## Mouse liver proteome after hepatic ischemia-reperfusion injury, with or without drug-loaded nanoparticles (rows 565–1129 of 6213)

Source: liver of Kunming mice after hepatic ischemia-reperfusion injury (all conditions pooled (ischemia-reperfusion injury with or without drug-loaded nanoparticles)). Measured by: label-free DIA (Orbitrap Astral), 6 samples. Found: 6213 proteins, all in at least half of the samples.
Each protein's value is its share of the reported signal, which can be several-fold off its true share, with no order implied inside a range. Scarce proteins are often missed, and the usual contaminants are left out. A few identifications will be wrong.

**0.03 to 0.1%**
Alanine--tRNA ligase, cytoplasmic (Aars1)
Peroxisomal acyl-coenzyme A oxidase 2 (Acox2)
Medium-chain acyl-CoA ligase ACSF2, mitochondrial (Acsf2)
Actin-related protein 2 (Actr2)
Aflatoxin B1 aldehyde reductase member 2 (Akr7a2)
Alpha-methylacyl-CoA racemase (Amacr)
Apolipoprotein A-II (Apoa2)
Aquaporin-1 (Aqp1)
Rho GDP-dissociation inhibitor 1 (Arhgdia)
Rho guanine nucleotide exchange factor 1 (Arhgef1)
Actin-related protein 2/3 complex subunit 4 (Arpc4)
Aspartate dehydrogenase domain-containing protein (Aspdh)
Pyrethroid hydrolase Ces2a (Ces2a)
Clathrin light chain A (Clta)
Atypical kinase COQ8A, mitochondrial (Coq8a)
Carnitine O-palmitoyltransferase 2, mitochondrial (Cpt2)
Cathepsin D (Ctsd)
N(G),N(G)-dimethylarginine dimethylaminohydrolase 1 (Ddah1)
ATP-dependent RNA helicase DDX3X (Ddx3x)
7-dehydrocholesterol reductase (Dhcr7)
Trans-1,2-dihydrobenzene-1,2-diol dehydrogenase (Dhdh)
Dehydrogenase/reductase SDR family member 1 (Dhrs1)
Dynein axonemal intermediate chain 4 (Dnai4)
Delta(3,5)-Delta(2,4)-dienoyl-CoA isomerase, mitochondrial (Ech1)
Persulfide dioxygenase ETHE1, mitochondrial (Ethe1)
Exocyst complex component 6B (Exoc6b)
Ubiquitin-like FUBI-ribosomal protein eS30 fusion protein (Fau)
Adrenodoxin, mitochondrial (Fdx1)
Neutral alpha-glucosidase AB (Ganab)
Guanine nucleotide-binding protein G(I)/G(S)/G(T) subunit beta-2 (Gnb2)
GrpE protein homolog 1, mitochondrial (Grpel1)
Histone H1.5 (H1-5)
GDH/6PGL endoplasmic bifunctional protein (H6pd)
Heterogeneous nuclear ribonucleoprotein U (Hnrnpu)
Immunoglobulin heavy constant gamma 2B (Ighg2b)
Ras GTPase-activating-like protein IQGAP2 (Iqgap2)
Inter alpha-trypsin inhibitor, heavy chain 4 (Itih4)
Lysine-specific histone demethylase 1A (Kdm1a)
Endoribonuclease LACTB2 (Lactb2)
Core histone macro-H2A.1 (Macroh2a1)
Methyltransferase-like 26 (Mettl26)
Mitochondrial peptide methionine sulfoxide reductase (Msra)
ATP synthase F(0) complex subunit 8 (Mtatp8)
NADH dehydrogenase [ubiquinone] 1 alpha subcomplex subunit 13 (Ndufa13)
NADH-ubiquinone oxidoreductase 75 kDa subunit, mitochondrial (Ndufs1)
NADH dehydrogenase [ubiquinone] iron-sulfur protein 2, mitochondrial (Ndufs2)
NADH dehydrogenase [ubiquinone] iron-sulfur protein 3, mitochondrial (Ndufs3)
Ribosome quality control complex subunit NEMF (Nemf)
Ribosyldihydronicotinamide dehydrogenase [quinone] (Nqo2)
Peroxisomal coenzyme A diphosphatase NUDT7 (Nudt7)
Phosphoenolpyruvate carboxykinase, cytosolic [GTP] (Pck1)
Ethanolamine-phosphate cytidylyltransferase (Pcyt2)
Pyruvate dehydrogenase E1 component subunit alpha, somatic form, mitochondrial (Pdha1)
Phytanoyl-CoA dioxygenase, peroxisomal (Phyh)
Pyridoxine-5'-phosphate oxidase (Pnpo)
Glucosidase 2 subunit beta (Prkcsh)
Proteasome activator complex subunit 1 (Psme1)
N-acetyltaurine hydrolase (Pter)
Prostaglandin reductase-3 (Ptgr3)
Protein C19orf12 homolog (Q8WUR0)
Nicotinate-nucleotide pyrophosphorylase [carboxylating] (Qprt)
Ras-related protein Rab-11B (Rab11b)
E3 SUMO-protein ligase RanBP2 (Ranbp2)
Ras-related protein Rap-1A (Rap1a)
Large ribosomal subunit protein uL11 (Rpl12)
Large ribosomal subunit protein eL21 (Rpl21)
Protein transport protein Sec61 subunit beta (Sec61b)
Hepatic sodium/bile acid cotransporter (Slc10a1)
Mitochondrial glutamate carrier 1 (Slc25a22)
Solute carrier family 2, facilitated glucose transporter member 2 (Slc2a2)
Solute carrier organic anion transporter family member 1A1 (Slco1a1)
Metalloreductase STEAP4 (Steap4)
Dolichyl-diphosphooligosaccharide--protein glycosyltransferase subunit STT3A (Stt3a)
Amine sulfotransferase (Sult3a1)
Tubulin beta-2A chain (Tubb2a)
Cytochrome b-c1 complex subunit 7 (Uqcrb)
WD repeat-containing protein 1 (Wdr1)
14-3-3 protein beta/alpha (Ywhab)
14-3-3 protein gamma (Ywhag)

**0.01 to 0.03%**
Alpha-1B-glycoprotein (A1bg)
Acetoacetyl-CoA synthetase (Aacs)
Arylacetamide deacetylase (Aadac)
Kynurenine/alpha-aminoadipate aminotransferase, mitochondrial (Aadat)
Acetyl-CoA carboxylase 1 (Acaca)
Acyl-CoA dehydrogenase family member 11 (Acad11)
Isobutyryl-CoA dehydrogenase, mitochondrial (Acad8)
Acyl-CoA-binding domain-containing protein 5 (Acbd5)
Acyl-coenzyme A amino acid N-acyltransferase 2 (Acnat2)
Acyl-coenzyme A thioesterase 1 (Acot1)
Acyl-coenzyme A thioesterase 3 (Acot3)
Peroxisomal succinyl-coenzyme A thioesterase (Acot4)
Acyl-coenzyme A synthetase ACSM5, mitochondrial (Acsm5)
Acetyl-coenzyme A synthetase, cytoplasmic (Acss2)
Beta-actin-like protein 2 (Actbl2)
Alpha-actinin-1 (Actn1)
Aminoacylase-1 (Acy1)
N-acyl-aromatic-L-amino acid amidohydrolase (carboxylate-forming) (Acy3)
Hydroxyacid-oxoacid transhydrogenase, mitochondrial (Adhfe1)
Acireductone dioxygenase (Adi1)
Kynurenine formamidase (Afmid)
Guanidino acid hydrolase, mitochondrial (Agmat)
1-acyl-sn-glycerol-3-phosphate acyltransferase beta (Agpat2)
Alpha-2-HS-glycoprotein (Ahsg)
Adenylate kinase 4, mitochondrial (Ak4)
Aldo-keto reductase family 1 member B1 (Akr1b1)
Aldehyde dehydrogenase, cytosolic 1 (Aldh1a7)
Aldehyde dehydrogenase family 3 member A2 (Aldh3a2)
UDP-N-acetylglucosamine transferase subunit ALG14 (Alg14)
Protein AMBP (Ambp)
Aminomethyltransferase, mitochondrial (Amt)
Ankyrin-1 (Ank1)
Ankyrin-3 (Ank3)
Acidic leucine-rich nuclear phosphoprotein 32 family member B (Anp32b)
Aminopeptidase N (Anpep)
Aldehyde oxidase 3 (Aox3)
AP-2 complex subunit alpha-2 (Ap2a2)
AP-2 complex subunit beta (Ap2b1)
AP-2 complex subunit mu (Ap2m1)
Serum amyloid P-component (Apcs)
Acylamino-acid-releasing enzyme (Apeh)
Adipocyte plasma membrane-associated protein (Apmap)
Apolipoprotein A-IV (Apoa4)
Apolipoprotein B-100 (Apob)
Apolipoprotein C-I (Apoc1)
MICOS complex subunit Mic27 (Apool)
ADP-ribosylation factor 4 (Arf4)
Actin-related protein 2/3 complex subunit 2 (Arpc2)
Actin-related protein 2/3 complex subunit 3 (Arpc3)
ATPase family AAA domain-containing protein 3A (Atad3a)
Copper transport protein ATOX1 (Atox1)
Endoplasmic reticulum transmembrane helix translocase (Atp13a1)
Sodium/potassium-transporting ATPase subunit beta-1 (Atp1b1)
Bile acid-CoA:amino acid N-acyltransferase (Baat)
Barrier-to-autointegration factor (Banf1)
Pre-mRNA-splicing factor SPF27 (Bcas2)
BolA-like protein 3 (Bola3)
3'(2'),5'-bisphosphate nucleotidase 1 (Bpnt1)
Complement C4-B (C4b)
Carbonic anhydrase 1 (Ca1)
Carbonic anhydrase 5A, mitochondrial (Ca5a)
Calumenin (Calu)
Adenylyl cyclase-associated protein 1 (Cap1)
F-actin-capping protein subunit alpha-2 (Capza2)
F-actin-capping protein subunit beta (Capzb)
Calcium-regulated heat stable protein 1 (Carhsp1)
3-oxoacyl-[acyl-carrier-protein] reductase (Cbr4)
Coiled-coil domain-containing protein 157 (Ccdc157)
T-complex protein 1 subunit beta (Cct2)
T-complex protein 1 subunit gamma (Cct3)
T-complex protein 1 subunit delta (Cct4)
T-complex protein 1 subunit epsilon (Cct5)
T-complex protein 1 subunit zeta (Cct6a)
T-complex protein 1 subunit eta (Cct7)
T-complex protein 1 subunit theta (Cct8)
CD81 antigen (Cd81)
Choline/ethanolaminephosphotransferase 1 (Cept1)
Liver carboxylesterase 1 (Ces1)
Carboxylesterase 1C (Ces1c)
Pyrethroid hydrolase Ces2e (Ces2e)
Complement factor H (Cfh)
MICOS complex subunit Mic19 (Chchd3)
Choline dehydrogenase, mitochondrial (Chdh)
ATP-dependent Clp protease proteolytic subunit, mitochondrial (Clpp)
Clathrin light chain B (Cltb)
Clustered mitochondria protein homolog (Cluh)
Citramalyl-CoA lyase, mitochondrial (Clybl)
UMP-CMP kinase (Cmpk1)
Cytosolic non-specific dipeptidase (Cndp2)
Protein canopy homolog 2 (Cnpy2)
Bifunctional coenzyme A synthase (Coasy)
Coatomer subunit alpha (Copa)
Coatomer subunit beta (Copb1)
Coatomer subunit beta' (Copb2)
Coatomer subunit gamma-1 (Copg1)
Ubiquinone biosynthesis protein COQ9, mitochondrial (Coq9)
Ceruloplasmin (Cp)
Carnitine O-palmitoyltransferase 1, liver isoform (Cpt1a)
Cysteine-rich protein 2 (Crip2)
Peroxisomal carnitine O-octanoyltransferase (Crot)
Cysteine sulfinic acid decarboxylase (Csad)
Cathepsin Z (Ctsz)
Cubilin (Cubn)
Cytochrome P450 1A2 (Cyp1a2)
Cytochrome P450 2A5 (Cyp2a5)
Cytochrome P450 2B9 (Cyp2b9)
Cytochrome P450 2C44 (Cyp2c23)
Cytochrome P450 2C50 (Cyp2c50)
Cytochrome P450 2J5 (Cyp2j5)
Cytochrome P450 3A13 (Cyp3a13)
Leukotriene-B4 omega-hydroxylase 3 (Cyp4f14)
Dolichyl-diphosphooligosaccharide--protein glycosyltransferase subunit DAD1 (Dad1)
Aspartate--tRNA ligase, cytoplasmic (Dars1)
DDB1- and CUL4-associated factor 10 (Dcaf10)
DCN1-like protein 1 (Dcun1d1)
DNA damage-binding protein 1 (Ddb1)
Aromatic-L-amino-acid decarboxylase (Ddc)
Spliceosome RNA helicase Ddx39b (Ddx39b)
Probable ATP-dependent RNA helicase DDX49 (Ddx49)
Probable ATP-dependent RNA helicase DDX5 (Ddx5)
Delta(24)-sterol reductase (Dhcr24)
Dihydrofolate reductase (Dhfr)
Dehydrogenase/reductase SDR family member 7B (Dhrs7b)
ATP-dependent RNA helicase DHX29 (Dhx29)
Death-inducer obliterator 1 (Dido1)
DnaJ homolog subfamily A member 1 (Dnaja1)
DnaJ homolog subfamily A member 2 (Dnaja2)
DnaJ homolog subfamily B member 11 (Dnajb11)
DnaJ homolog subfamily C member 3 (Dnajc3)
Dipeptidyl peptidase 3 (Dpp3)
Dipeptidyl peptidase 4 (Dpp4)
Protein C-mannosyl-transferase DPY19L1 (Dpy19l1)
Desmoplakin (Dsp)
Ethylmalonyl-CoA decarboxylase (Echdc1)
Enoyl-CoA delta isomerase 2 (Eci2)
Endothelial differentiation-related factor 1 (Edf1)
Epidermal growth factor receptor (Egfr)
EH domain-containing protein 1 (Ehd1)
EH domain-containing protein 3 (Ehd3)
Eukaryotic translation initiation factor 1 (Eif1/Eif1b)
Eukaryotic translation initiation factor 2 subunit 1 (Eif2s1)
Eukaryotic translation initiation factor 2 subunit 2 (Eif2s2)
Eukaryotic translation initiation factor 2 subunit 3, X-linked (Eif2s3x)
Eukaryotic translation initiation factor 3 subunit B (Eif3b)
Eukaryotic translation initiation factor 3 subunit E (Eif3e)
Eukaryotic translation initiation factor 3 subunit G (Eif3g)
Eukaryotic translation initiation factor 3 subunit J-A (Eif3j1/Eif3j2)
Eukaryotic translation initiation factor 3 subunit K (Eif3k)
Eukaryotic translation initiation factor 3 subunit L (Eif3l)
Eukaryotic initiation factor 4A-II (Eif4a2)
Eukaryotic translation initiation factor 4 gamma 1 (Eif4g1)
Eukaryotic translation initiation factor 5 (Eif5)
Eukaryotic translation initiation factor 5B (Eif5b)
Eukaryotic translation initiation factor 6 (Eif6)
Elongin-C (Eloc)
Ectonucleoside triphosphate diphosphohydrolase 5 (Entpd5)
Bifunctional glutamate/proline--tRNA ligase (Eprs1)
Ergosterol biosynthetic protein 28 homolog (Erg28)
Endoplasmic reticulum resident protein 44 (Erp44)
RNA-binding protein EWS (Ewsr1)
Coagulation factor XI (F11)
Oxaloacetate tautomerase FAHD1, mitochondrial (Fahd1)
Protein FAM136A (Fam136a)
L-fucose kinase (Fcsk)
Ferrochelatase, mitochondrial (Fech)
Fibrinogen-like protein 1 (Fgl1)
Mitochondrial fission 1 protein (Fis1)
Peptidyl-prolyl cis-trans isomerase FKBP11 (Fkbp11)
Peptidyl-prolyl cis-trans isomerase FKBP1A (Fkbp1a)
Peptidyl-prolyl cis-trans isomerase FKBP4 (Fkbp4)
Filamin-A (Flna)
Filamin-B (Flnb)
Fibronectin (Fn1)
Ferritin heavy chain (Fth1)
Ferritin light chain 1 (Ftl1)
Galactokinase (Galk1)
Guanidinoacetate N-methyltransferase (Gamt)
1,4-alpha-glucan-branching enzyme (Gbe1)
2-amino-3-ketobutyrate coenzyme A ligase, mitochondrial (Gcat)
Glucokinase regulatory protein (Gckr)
Glutamate--cysteine ligase regulatory subunit (Gclm)
Glycine cleavage system H protein, mitochondrial (Gcsh)
ATPase GET3 (Get3)
FAD-linked sulfhydryl oxidase ALR (Gfer)
Gap junction beta-1 protein (Gjb1)
Glycerol kinase (Gk)
Glycine dehydrogenase (decarboxylating), mitochondrial (Gldc)
Glyoxalase domain-containing protein 4 (Glod4)
Glutaredoxin-1 (Glrx)
Glutaredoxin-3 (Glrx3)
Glutaredoxin-related protein 5, mitochondrial (Glrx5)
Glycerate kinase (Glyctk)
Guanine nucleotide-binding protein subunit alpha-11 (Gna11)
Guanine nucleotide-binding protein G(i) subunit alpha-2 (Gnai2)
Guanine nucleotide-binding protein G(I)/G(S)/G(O) subunit gamma-12 (Gng12)
Glucosamine 6-phosphate N-acetyltransferase (Gnpnat1)
Glycerol-3-phosphate dehydrogenase, mitochondrial (Gpd2)
Alanine aminotransferase 2 (Gpt2)
Phospholipid hydroperoxide glutathione peroxidase GPX4 (Gpx4)
Eukaryotic peptide chain release factor GTP-binding subunit ERF3A (Gspt1)
Glutathione synthetase (Gss)
Glutathione S-transferase Mu 3 (Gstm3)
Glutathione S-transferase theta-3 (Gstt3)
General transcription factor 3C polypeptide 4 (Gtf3c4)
Glycogen [starch] synthase, liver (Gys2)
Histone H1.1 (H1-1)
Hydroxyacylglutathione hydrolase, mitochondrial (Hagh)
2-Hydroxyacid oxidase 1 (Hao1)
2-Hydroxyacid oxidase 2 (Hao2)
Hepatoma-derived growth factor (Hdgf)
Haloacid dehalogenase-like hydrolase domain-containing protein 3 (Hdhd3)
HEAT repeat-containing protein 5B (Heatr5b)
Heme-binding protein 1 (Hebp1)
3-hydroxyisobutyryl-CoA hydrolase, mitochondrial (Hibch)
Signal peptide peptidase (Hm13)
Hydroxymethylglutaryl-CoA synthase, cytoplasmic (Hmgcs1)
Heterogeneous nuclear ribonucleoproteins C1/C2 (Hnrnpc)
Heterogeneous nuclear ribonucleoprotein D0 (Hnrnpd)
Heterogeneous nuclear ribonucleoprotein F (Hnrnpf)
Heterogeneous nuclear ribonucleoprotein H2 (Hnrnph2)
Heterogeneous nuclear ribonucleoprotein L (Hnrnpl)
4-hydroxy-2-oxoglutarate aldolase, mitochondrial (Hoga1)
Histidine-rich glycoprotein (Hrg)
Very-long-chain 3-oxoacyl-CoA reductase (Hsd17b12)
17-beta-hydroxysteroid dehydrogenase type 6 (Hsd17b6)
(3R)-3-hydroxyacyl-CoA dehydrogenase (Hsd17b8)
3 beta-hydroxysteroid dehydrogenase/Delta 5-->4-isomerase type 3 (Hsd3b3)
Hydroxysteroid dehydrogenase-like protein 2 (Hsdl2)
Heat shock 70 kDa protein 14 (Hspa14)
Heat shock 70 kDa protein 4 (Hspa4)
E3 ubiquitin-protein ligase HUWE1 (Huwe1)
Hydrocephalus-inducing protein (Hydin)
Putative hydroxypyruvate isomerase (Hyi)
Isoamyl acetate-hydrolyzing esterase 1 homolog (Iah1)
Isocitrate dehydrogenase [NAD] subunit alpha, mitochondrial (Idh3a)
Ig gamma-2A chain C region, A allele (Ighg/Ighg2a)
Ig gamma-1 chain C region secreted form (Ighg1)
Immunoglobulin heavy constant mu (Ighm)
Interferon-inducible GTPase 1 (Iigp1)
Immunity-related GTPase family M protein 1 (Irgm1)
Isochorismatase domain-containing protein 2A (Isoc2a)
Lysine--tRNA ligase (Kars1)
Glycine N-acyltransferase-like protein Keg1 (Keg1)
Far upstream element-binding protein 2 (Khsrp)
Importin subunit beta-1 (Kpnb1)
Kynurenine--oxoglutarate transaminase 1 (Kyat1)
Serine beta-lactamase-like protein LACTB, mitochondrial (Lactb)
Lysosome-associated membrane glycoprotein 2 (Lamp2)
LIM and SH3 domain protein 1 (Lasp1)
Neutrophil gelatinase-associated lipocalin (Lcn2)
Plastin-2 (Lcp1)
Mitochondrial proton/calcium exchanger protein (Letm1)
Vesicular integral-membrane protein VIP36 (Lman2)
Lon protease homolog, mitochondrial (Lonp1)
Lysophospholipid acyltransferase 5 (Lpcat3)
Prolow-density lipoprotein receptor-related protein 1 (Lrp1)
Leucine-rich PPR motif-containing protein, mitochondrial (Lrpprc)
Lactotransferrin (Ltf)
Tyrosine-protein kinase Lyn (Lyn)
Methionine--tRNA ligase, cytoplasmic (Mars1)
Methylcrotonoyl-CoA carboxylase beta chain, mitochondrial (Mccc2)
Protein MIX23 (Mix23)
Malonyl-CoA decarboxylase, mitochondrial (Mlycd)
Methylmalonyl-CoA mutase, mitochondrial (Mmut)
Mannosyl-oligosaccharide glucosidase (Mogs)
Mitochondrial pyruvate carrier 1 (Mpc1)
Mitochondrial pyruvate carrier 2 (Mpc2)
Small ribosomal subunit protein uS11m (Mrps11)
Moesin (Msn)
Metallothionein-2 (Mt2)
Mitochondrial carrier homolog 2 (Mtch2)
Cytochrome c oxidase subunit 1 (Mtco1)
Protein LYRIC (Mtdh)
Mitochondrial fission process protein 1 (Mtfp1)
Metaxin-1 (Mtx1)
Major urinary protein 2 (Mup2)
Major urinary protein 3 (Mup3)
Major vault protein (Mvp)
Myeloid-derived growth factor (Mydgf)
Nascent polypeptide-associated complex subunit alpha, muscle-specific form (Naca)
NAD kinase 2, mitochondrial (Nadk2)
Nicotinamide phosphoribosyltransferase (Nampt)
N-acetylneuraminate-9-phosphate synthase (Nans)
Alpha-soluble NSF attachment protein (Napa)
Nicotinate phosphoribosyltransferase (Naprt)
N-acetyltransferase 8F1 (Nat8f1)
N-acetyltransferase family 8 member 2 (Nat8f2)
NAD(P)H-hydrate epimerase (Naxe)
Nucleolin (Ncl)
NADH dehydrogenase [ubiquinone] 1 alpha subcomplex subunit 10, mitochondrial (Ndufa10)
NADH dehydrogenase [ubiquinone] 1 alpha subcomplex subunit 12 (Ndufa12)
NADH dehydrogenase [ubiquinone] 1 alpha subcomplex subunit 2 (Ndufa2)
NADH dehydrogenase [ubiquinone] 1 alpha subcomplex subunit 5 (Ndufa5)
NADH dehydrogenase [ubiquinone] 1 alpha subcomplex subunit 8 (Ndufa8)
NADH dehydrogenase [ubiquinone] 1 alpha subcomplex subunit 9, mitochondrial (Ndufa9)
NADH dehydrogenase [ubiquinone] 1 beta subcomplex subunit 10 (Ndufb10)
NADH dehydrogenase [ubiquinone] 1 beta subcomplex subunit 3 (Ndufb3)
NADH dehydrogenase [ubiquinone] 1 beta subcomplex subunit 5, mitochondrial (Ndufb5)
NADH dehydrogenase [ubiquinone] 1 beta subcomplex subunit 6 (Ndufb6)
NADH dehydrogenase [ubiquinone] 1 beta subcomplex subunit 8, mitochondrial (Ndufb8)
NADH dehydrogenase [ubiquinone] 1 subunit C2 (Ndufc2)
NADH dehydrogenase [ubiquinone] iron-sulfur protein 4, mitochondrial (Ndufs4)
NADH dehydrogenase [ubiquinone] iron-sulfur protein 5 (Ndufs5)
NADH dehydrogenase [ubiquinone] iron-sulfur protein 7, mitochondrial (Ndufs7)
NADH dehydrogenase [ubiquinone] iron-sulfur protein 8, mitochondrial (Ndufs8)
NADH dehydrogenase [ubiquinone] flavoprotein 1, mitochondrial (Ndufv1)
NADH dehydrogenase [ubiquinone] flavoprotein 2, mitochondrial (Ndufv2)
Ubiquitin-like protein NEDD8 (Nedd8)
Protein NipSnap homolog 3B (Nipsnap3b)
Deaminated glutathione amidase (Nit1)
NPC intracellular cholesterol transporter 1 (Npc1)
Nardilysin (Nrdc)
Nucleobindin-1 (Nucb1)
Ornithine aminotransferase, mitochondrial (Oat)
OCIA domain-containing protein 1 (Ociad1)
2-oxoglutarate dehydrogenase complex component E1 (Ogdh)
5-oxoprolinase (Oplah)
Ig gamma-2A chain C region secreted form (P01864)
Polyadenylate-binding protein 1 (Pabpc1)
Platelet-activating factor acetylhydrolase IB subunit beta (Pafah1b1)
Mitochondrial import inner membrane translocase subunit TIM16 (Pam16)
Phenazine biosynthesis-like domain-containing protein 1 (Pbld1)
Prenylcysteine oxidase 1 (Pcyox1)
2',5'-phosphodiesterase 12 (Pde12)
Pyruvate dehydrogenase E1 component subunit beta, mitochondrial (Pdhb)
Protein disulfide-isomerase A5 (Pdia5)
Na(+)/H(+) exchange regulatory cofactor NHE-RF3 (Pdzk1)
14 kDa phosphohistidine phosphatase (Phpt1)
Phosphoinositide 3-kinase adapter protein 1 (Pik3ap1)
Plasminogen (Plg)
Perilipin-2 (Plin2)
Perilipin-3 (Plin3)
Pyridoxal phosphate homeostasis protein (Plpbp)
Plastin-3 (Pls3)
Plexin-A4 (Plxna4)
Phosphomannomutase 2 (Pmm2)
Purine nucleoside phosphorylase (Pnp)
Serum paraoxonase/lactonase 3 (Pon3)
Inorganic pyrophosphatase 2, mitochondrial (Ppa2)
Peptidyl-prolyl cis-trans isomerase F, mitochondrial (Ppif)
Serine/threonine-protein phosphatase 2A 65 kDa regulatory subunit A alpha isoform (Ppp2r1a)
Guanine nucleotide-exchange factor SEC12 (Preb)
Proline dehydrogenase 1, mitochondrial (Prodh)
Hydroxyproline dehydrogenase (Prodh2)
Pre-mRNA-processing factor 19 (Prpf19)
Ribose-phosphate pyrophosphokinase 1 (Prps1)
Peroxiredoxin-like 2A (Prxl2a)
Proteasome subunit alpha type-2 (Psma2)
Proteasome subunit alpha type-3 (Psma3)
Proteasome subunit alpha type-5 (Psma5)
Proteasome subunit alpha type-6 (Psma6)
Proteasome subunit beta type-1 (Psmb1)
Proteasome subunit beta type-2 (Psmb2)
Proteasome subunit beta type-3 (Psmb3)
Proteasome subunit beta type-4 (Psmb4)
Proteasome subunit beta type-6 (Psmb6)
Proteasome subunit beta type-7 (Psmb7)
Proteasome subunit beta type-8 (Psmb8)
26S proteasome regulatory subunit 4 (Psmc1)
26S proteasome regulatory subunit 7 (Psmc2)
26S proteasome regulatory subunit 6A (Psmc3)
26S proteasome regulatory subunit 8 (Psmc5)
26S proteasome regulatory subunit 10B (Psmc6)
26S proteasome non-ATPase regulatory subunit 1 (Psmd1)
26S proteasome non-ATPase regulatory subunit 11 (Psmd11)
26S proteasome non-ATPase regulatory subunit 12 (Psmd12)
26S proteasome non-ATPase regulatory subunit 13 (Psmd13)
26S proteasome non-ATPase regulatory subunit 14 (Psmd14)
26S proteasome non-ATPase regulatory subunit 2 (Psmd2)
26S proteasome non-ATPase regulatory subunit 3 (Psmd3)
26S proteasome non-ATPase regulatory subunit 4 (Psmd4)
26S proteasome non-ATPase regulatory subunit 7 (Psmd7)
26S proteasome non-ATPase regulatory subunit 8 (Psmd8)
Proteasome activator complex subunit 2 (Psme2)
Prostaglandin E synthase 2 (Ptges2)
Prostaglandin E synthase 3 (Ptges3)
Peroxisomal membrane protein 2 (Pxmp2)
Glycogen phosphorylase, brain form (Pygb)
Ras-related protein Rab-10 (Rab10)
Ras-related protein Rab-18 (Rab18)
Ras-related protein Rab-5C (Rab5c)
Ras-related protein Rab-7a (Rab7a)
Ras-related C3 botulinum toxin substrate 1 (Rac1)
UV excision repair protein RAD23 homolog B (Rad23b)
Ran-specific GTPase-activating protein (Ranbp1)
Ran GTPase-activating protein 1 (Rangap1)
Retinol-binding protein 1 (Rbp1)
Retinol dehydrogenase 11 (Rdh11)
Protein RER1 (Rer1)
Large ribosomal subunit protein eL20 (Rpl18a)
Large ribosomal subunit protein eL36 (Rpl36)
Large ribosomal subunit protein eL39 (Rpl39)
Small ribosomal subunit protein eS17 (Rps17)
Small ribosomal subunit protein uS12 (Rps23)
Ribosome biogenesis regulatory protein homolog (Rrs1)
RNA-splicing ligase RtcB homolog (Rtcb)
Reticulon-3 (Rtn3)
RNA transcription, translation and transport factor protein (RTRAF)
Serine--tRNA ligase, cytoplasmic (Sars1)
Thialysine N-epsilon-acetyltransferase (Sat2)
Selenocysteine lyase (Scly)
SEC14-like protein 4 (Sec14l4)
Protein transport protein Sec23A (Sec23a)
Protein transport protein Sec24A (Sec24a)
Protein transport protein Sec31A (Sec31a)
Selenide, water dikinase 2 (Sephs2)
Septin-7 (Septin7)
SERPINE1 mRNA-binding protein 1 (Serbp1)
Alpha-1-antitrypsin 1-1 (Serpina1a/Serpina1c)
Serpin B6 (Serpinb6)
Splicing factor 3B subunit 4 (Sf3b4)
Splicing factor, proline- and glutamine-rich (Sfpq)
Sideroflexin-1 (Sfxn1)
Adapter Sh3bgrl (Sh3bgrl)
Sedoheptulokinase (Shpk)
Monocarboxylate transporter 1 (Slc16a1)
Solute carrier family 22 member 27 (Slc22a27)
Mitochondrial 2-oxoglutarate/malate carrier protein (Slc25a11)
Small nuclear ribonucleoprotein Sm D2 (Snrpd2)
Spectrin alpha chain, non-erythrocytic 1 (Sptan1)
Sulfide:quinone oxidoreductase, mitochondrial (Sqor)
Serine/arginine-rich splicing factor 1 (Srsf1)
Serine/arginine-rich splicing factor 3 (Srsf3)
Serine/arginine-rich splicing factor 6 (Srsf6)
Translocon-associated protein subunit gamma (Ssr3)
Translocon-associated protein subunit delta (Ssr4)
Hsc70-interacting protein (St13)
START domain-containing protein 10 (Stard10)
Stress-induced-phosphoprotein 1 (Stip1)
Surfeit locus protein 4 (Surf4)
Surfeit locus protein 6 (Surf6)
Synaptophysin-like protein 1 (Sypl1)
Transgelin-2 (Tagln2)
TAR DNA-binding protein 43 (Tardbp)
Tyrosine aminotransferase (Tat)
Tubulin-specific chaperone A (Tbca)
Tubulin-specific chaperone cofactor E-like protein (Tbcel)
FAST kinase domain-containing protein 4 (Tbrg4)
T-complex protein 1 subunit alpha (Tcp1)
Transcription factor A, mitochondrial (Tfam)
Thyroid hormone receptor-associated protein 3 (Thrap3)
Thyroid hormone-inducible hepatic protein (Thrsp)
Mitochondrial import inner membrane translocase subunit Tim13 (Timm13)
Talin-1 (Tln1)
Transmembrane 9 superfamily member 3 (Tm9sf3)
Bax inhibitor 1 (Tmbim6)
Transmembrane emp24 domain-containing protein 10 (Tmed10)
Transmembrane emp24 domain-containing protein 9 (Tmed9)
Transmembrane protein 33 (Tmem33)
Lamina-associated polypeptide 2, isoforms alpha/zeta (Tmpo)
Thioredoxin-related transmembrane protein 1 (Tmx1)
Mitochondrial import receptor subunit TOM70 (Tomm70)
Tropomyosin alpha-1 chain (Tpm1)
Tropomyosin alpha-3 chain (Tpm3)
Tropomyosin alpha-4 chain (Tpm4)
Thiopurine S-methyltransferase (Tpmt)
Tripeptidyl-peptidase 1 (Tpp1)
Translationally-controlled tumor protein (Tpt1)
Transformer-2 protein homolog beta (Tra2b)
Activating signal cointegrator 1 (Trip4)
Tetratricopeptide repeat protein 38 (Ttc38)
Tubulin beta-5 chain (Tubb5)
Thioredoxin domain-containing protein 17 (Txndc17)
Thioredoxin domain-containing protein 5 (Txndc5)
Thioredoxin-like protein 1 (Txnl1)
Thioredoxin reductase 1, cytoplasmic (Txnrd1)
Ubiquitin-conjugating enzyme E2 D3 (Ube2d3)
Ubiquitin-conjugating enzyme E2 N (Ube2n)
Ubiquitin-conjugating enzyme E2 variant 1 (Ube2v1)
UDP-glucose 6-dehydrogenase (Ugdh)
UDP-glucuronosyltransferase 1-2 (Ugt1a2)
Cytochrome b-c1 complex subunit 9 (Uqcr10)
General vesicular transport factor p115 (Uso1)
Ubiquitin carboxyl-terminal hydrolase 14 (Usp14)
Vesicle-associated membrane protein-associated protein B (Vapb)
Valine--tRNA ligase (Vars1)
Vinculin (Vcl)
Non-selective voltage-gated ion channel VDAC3 (Vdac3)
Vimentin (Vim)
Vitamin K epoxide reductase complex subunit 1 (Vkorc1)
Vacuolar protein sorting-associated protein 26A (Vps26a)
Vacuolar protein sorting-associated protein 35 (Vps35)
von Willebrand factor A domain-containing protein 8 (Vwa8)
Xylulose kinase (Xylb)
Y-box-binding protein 1 (Ybx1)
14-3-3 protein eta (Ywhah)